# NCU08183 (Methyltransferase type 11 domain-containing protein), Neurospora crassa

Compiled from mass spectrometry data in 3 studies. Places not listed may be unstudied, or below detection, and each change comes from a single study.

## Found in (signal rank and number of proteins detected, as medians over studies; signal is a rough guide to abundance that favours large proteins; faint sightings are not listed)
- mycelium — #770 of 3600 (1 study)
- cultured cells — #1200 of 3200 (2 studies, 920 to 1400)
- conidia — #1500 of 3600 (1 study)